**rplS, Large ribosomal subunit protein bL19, Helicobacter pylori**

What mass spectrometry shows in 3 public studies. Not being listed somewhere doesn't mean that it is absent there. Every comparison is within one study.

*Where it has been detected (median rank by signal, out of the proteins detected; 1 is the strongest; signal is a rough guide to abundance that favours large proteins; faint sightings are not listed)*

- cultured cells [no. 220 of 1100 (3 studies, 190 to 300)]

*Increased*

- shaving supernatant of live Helicobacter pylori strain J99 cells | trypsin shaving vs no trypsin, 10 min, unfixed cells | 33× (n=4)
- shaving supernatant of live Helicobacter pylori strain J99 cells | trypsin shaving vs no trypsin, 20 min, unfixed cells | 47× (n=4)
- shaving supernatant of live Helicobacter pylori strain J99 cells | trypsin shaving vs no trypsin, 30 min, unfixed cells | 14× (n=4)
- shaving supernatant of live Helicobacter pylori strain J99 cells | trypsin shaving vs no trypsin, 10 min, PFA-fixed cells | 2.4× (n=4)
- shaving supernatant of live Helicobacter pylori strain J99 cells | trypsin shaving vs no trypsin, 30 min, PFA-fixed cells | 1.8× (n=4)